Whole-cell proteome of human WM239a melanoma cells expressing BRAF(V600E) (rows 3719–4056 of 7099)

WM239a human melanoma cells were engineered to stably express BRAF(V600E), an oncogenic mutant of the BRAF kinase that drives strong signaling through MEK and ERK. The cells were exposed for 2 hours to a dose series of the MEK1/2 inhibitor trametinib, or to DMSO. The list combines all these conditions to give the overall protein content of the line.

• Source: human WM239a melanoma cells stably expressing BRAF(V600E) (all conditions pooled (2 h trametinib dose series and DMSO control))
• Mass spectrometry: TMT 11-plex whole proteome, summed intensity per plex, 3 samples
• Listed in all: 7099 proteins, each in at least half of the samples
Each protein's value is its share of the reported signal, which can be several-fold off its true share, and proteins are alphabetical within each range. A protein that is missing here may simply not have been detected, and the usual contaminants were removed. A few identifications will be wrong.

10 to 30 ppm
ABCB10 [Q9NRK6]; ABCC4 [O15439]; ACAA2 [P42765]; ACAD8 [Q9UKU7]; ACADS [P16219]; ACP6 [Q9NPH0]; ACSF2 [Q96CM8]; ADAM9 [Q13443]; ADPRH [P54922]; AFG2B [Q9BVQ7]; AGAP3 [Q96P47]; AHR [P35869]; AKAP8L [Q9ULX6].
ANKLE2 [Q86XL3]; ARHGAP12 [Q8IWW6]; ARHGAP31 [Q2M1Z3]; ARHGEF10 [O15013]; ARID4B [Q4LE39]; ARK2N [Q96B23]; ARSB [P15848]; ATAD2 [Q6PL18]; ATAD3B [Q5T9A4]; ATG5 [Q9H1Y0]; ATP2C1 [P98194]; AURKA [O14965]; BABAM1 [Q9NWV8].
BAIAP2L1 [Q9UHR4]; BAZ1A [Q9NRL2]; BCL10 [O95999]; BDH2 [Q9BUT1]; BECN1 [Q14457]; BUB1B [O60566]; C8orf82 [Q6P1X6]; CAMSAP1 [Q5T5Y3]; CBX4 [O00257]; CCDC12 [Q8WUD4]; CCDC137 [Q6PK04]; CCN1 [O00622]; CCNB2 [O95067].
CCNH [P51946]; CCPG1 [Q9ULG6]; CD74 [P04233]; CD99L2 [Q8TCZ2]; CDIPT [O14735]; CDKN2AIP [Q9NXV6]; CDKN2AIPNL [Q96HQ2]; CDKN2C [P42773]; CENPH [Q9H3R5]; CGAS [Q8N884]; CHAC2 [Q8WUX2]; CHIC2 [Q9UKJ5]; CIAO2B [Q9Y3D0].
CKAP2 [Q8WWK9]; CNOT10 [Q9H9A5]; CNOT11 [Q9UKZ1]; CNOT4 [O95628]; CNRIP1 [Q96F85]; COQ5 [Q5HYK3]; COQ8B [Q96D53]; CPQ [Q9Y646]; CRELD2 [Q6UXH1]; CRIP2 [P52943]; CTDP1 [Q9Y5B0]; CWC27 [Q6UX04]; DAPK3 [O43293].
DCTN6 [O00399]; DDAH1 [O94760]; DDX51 [Q8N8A6]; DLGAP4 [Q9Y2H0]; DMAP1 [Q9NPF5]; DNAJB14 [Q8TBM8]; DNTTIP1 [Q9H147]; DOCK5 [Q9H7D0]; DPY19L1 [Q2PZI1]; DYNLT1 [P63172]; EHMT2 [Q96KQ7]; ELF1 [P32519]; EML3 [Q32P44].
EOGT [Q5NDL2]; EPHB3 [P54753]; ERCC6L [Q2NKX8]; EZH2 [Q15910]; FAM20B [O75063]; FASTKD1 [Q53R41]; FBXL18 [Q96ME1]; FBXO30 [Q8TB52]; FOXRED1 [Q96CU9]; FRMD6 [Q96NE9]; FRMD8 [Q9BZ67]; FSAF1 [Q8NDD1]; FUT8 [Q9BYC5].
GATB [O75879]; GCA [P28676]; GDAP2 [Q9NXN4]; GGA3 [Q9NZ52]; GHDC [Q8N2G8]; GINS3 [Q9BRX5]; GIT2 [Q14161]; GJB1 [P08034]; GLE1 [Q53GS7]; GMPR [P36959]; GNB4 [Q9HAV0]; GNG7 [O60262]; GSK3A [P49840].
GTF2A1 [P52655]; GTF2B [Q00403]; GTF2H4 [Q92759]; GTF3C2 [Q8WUA4]; H6PD [O95479]; HEATR5A [Q86XA9]; HECTD3 [Q5T447]; HLA-E [P13747]; HSP90AA2P [Q14568]; HSPB8 [Q9UJY1]; HTT [P42858]; IAH1 [Q2TAA2]; INTS4 [Q96HW7].
IRF2BP1 [Q8IU81]; ISCA2 [Q86U28]; ISCU [Q9H1K1]; ISG15 [P05161]; ITGA1 [P56199]; ITGA2 [P17301]; ITGA5 [P08648]; JAGN1 [Q8N5M9]; JAK1 [P23458]; KCTD15 [Q96SI1]; KDM2A [Q9Y2K7]; KIF16B [Q96L93]; KIF20A [O95235].
KIF3B [O15066]; LCMT1 [Q9UIC8]; LDAH [Q9H6V9]; LDLRAP1 [Q5SW96]; LIMCH1 [Q9UPQ0]; LMCD1 [Q9NZU5]; LRP1 [Q07954]; LRWD1 [Q9UFC0]; LYRM7 [Q5U5X0]; MAP2K4 [P45985]; MCAT [Q8IVS2]; MCRIP1 [C9JLW8]; MCUR1 [Q96AQ8].
MED12 [Q93074]; MED20 [Q9H944]; METTL2B [Q6P1Q9]; MFGE8 [Q08431]; MGLL [Q99685]; MID1 [O15344]; MIDEAS [Q6PJG2]; MKLN1 [Q9UL63]; MKRN2 [Q9H000]; MLKL [Q8NB16]; MNAT1 [P51948]; MOCS2 [O96007]; MOSPD2 [Q8NHP6].
MPHOSPH9 [Q99550]; MRPL20 [Q9BYC9]; MRPL32 [Q9BYC8]; MSH3 [P20585]; MT-ND5 [P03915]; MTHFS [P49914]; MTMR2 [Q13614]; MTMR9 [Q96QG7]; MTPAP [Q9NVV4]; MYD88 [Q99836]; NAA16 [Q6N069]; NAA20 [P61599]; NACC1 [Q96RE7].
NARS2 [Q96I59]; NCAM1 [P13591]; NCAPD3 [P42695]; NCAPG2 [Q86XI2]; NDRG2 [Q9UN36]; NDUFB7 [P17568]; NELFA [Q9H3P2]; NELFCD [Q8IXH7]; NELFE [P18615]; NFXL1 [Q6ZNB6]; NIT1 [Q86X76]; NME3 [Q13232]; NOL8 [Q76FK4].
NPM3 [O75607]; NRM [Q8IXM6]; NSMCE3 [Q96MG7]; NUDT3 [O95989]; NUP42 [O15504]; OCRL [Q01968]; ORC4 [O43929]; ORMDL1 [Q9P0S3]; OTUD4 [Q01804]; PARP9 [Q8IXQ6]; PAXBP1 [Q9Y5B6]; PCCB [P05166]; PCDHB16 [Q9NRJ7].
PCGF2 [P35227]; PCK2 [Q16822]; PDK1 [Q15118]; PDK3 [Q15120]; PDXP [Q96GD0]; PEF1 [Q9UBV8]; PFKFB3 [Q16875]; PI4KA [P42356]; PIGK [Q92643]; PIN4 [Q9Y237]; PINX1 [Q96BK5]; PIP4K2B [P78356]; PIP4P2 [Q8N4L2].
PLK1 [P53350]; PNPLA6 [Q8IY17]; POGLUT1 [Q8NBL1]; POLR1D [P0DPB6]; POLR2D [O15514]; POLR2K [P53803]; POLR3A [O14802]; PPP1R21 [Q6ZMI0]; PPP2CB [P62714]; PPP2R5C [Q13362]; PPP4R1 [Q8TF05]; PPT2 [Q9UMR5]; PRAME [P78395].
PRIM2 [P49643]; PRKD1 [Q15139]; PRMT7 [Q9NVM4]; PSPH [P78330]; PTBP3 [O95758]; PTPN2 [P17706]; PTPN9 [P43378]; PTPRG [P23470]; RAB24 [Q969Q5]; RAB29 [O14966]; RBM33 [Q96EV2]; RBM42 [Q9BTD8]; RCC1L [Q96I51].
RGPD3 [A6NKT7]; RHOT1 [Q8IXI2]; RHPN2/RHPN2P1 [Q8IUC4]; RIOX1 [Q9H6W3]; RNASEL [Q05823]; RNF181 [Q9P0P0]; ROBO1 [Q9Y6N7]; RPF1 [Q9H9Y2]; RPP30 [P78346]; RPRD2 [Q5VT52]; RPUSD3 [Q6P087]; RRAS2 [P62070]; RRP8 [O43159].
RSRC2 [Q7L4I2]; SATB2 [Q9UPW6]; SCFD2 [Q8WU76]; SCRN3 [Q0VDG4]; SDSL [Q96GA7]; SEC61G [P60059]; SERINC1 [Q9NRX5]; SHROOM2 [Q13796]; SIL1 [Q9H173]; SLC12A9 [Q9BXP2]; SLC17A5 [Q9NRA2]; SLC20A1 [Q8WUM9]; SLC35F6 [Q8N357].
SLC39A7 [Q92504]; SLC7A11 [Q9UPY5]; SLU7 [O95391]; SMAP2 [Q8WU79]; SMG1 [Q96Q15]; SMG9 [Q9H0W8]; SMTN [P53814]; SNAPIN [O95295]; SNX18 [Q96RF0]; SNX30 [Q5VWJ9]; SPAST [Q9UBP0]; SPG7 [Q9UQ90]; SPOUT1 [Q5T280].
SPRED1 [Q7Z699]; SPRY1 [O43609]; SPRYD4 [Q8WW59]; SSU72 [Q9NP77]; STIM2 [Q9P246]; STK3 [Q13188]; STK38L [Q9Y2H1]; STX16 [O14662]; STX6 [O43752]; STX8 [Q9UNK0]; SUGP1 [Q8IWZ8]; SYNRG [Q9UMZ2]; TACC3 [Q9Y6A5].
TACO1 [Q9BSH4]; TAPBP [O15533]; TAPT1 [Q6NXT6]; TBC1D24 [Q9ULP9]; TCIRG1 [Q13488]; TERF2IP [Q9NYB0]; THOC5 [Q13769]; THOC7 [Q6I9Y2]; TMED5 [Q9Y3A6]; TMEM192 [Q8IY95]; TMEM201 [Q5SNT2]; TMEM205 [Q6UW68]; TMEM230 [Q96A57].
TMEM70 [Q9BUB7]; TNFRSF10B [O14763]; TNPO2 [O14787]; TOE1 [Q96GM8]; TONSL [Q96HA7]; TP53BP2 [Q13625]; TPM1 [P09493]; TRAPPC12 [Q8WVT3]; TRAPPC13 [A5PLN9]; TRIM2 [Q9C040]; TRIM32 [Q13049]; TRIP10 [Q15642]; TRMT2A [Q8IZ69].
TTN [Q8WZ42]; TXNL4A [P83876]; UBASH3B [Q8TF42]; UGGT2 [Q9NYU1]; UNC119B [A6NIH7]; URGCP [Q8TCY9]; USP19 [O94966]; USP22 [Q9UPT9]; VANGL1 [Q8TAA9]; VIPAS39 [Q9H9C1]; VKORC1L1 [Q8N0U8]; VPS13D [Q5THJ4]; VPS51 [Q9UID3].
WDR13 [Q9H1Z4]; WDR4 [P57081]; WDR47 [O94967]; WDR81 [Q562E7]; WFS1 [O76024]; WRN [Q14191]; YIPF4 [Q9BSR8]; YJU2 [Q9BW85]; YTHDF1 [Q9BYJ9]; ZBTB8OS [Q8IWT0]; ZCCHC3 [Q9NUD5]; ZNF24 [P17028]; ZNRD2 [O60232].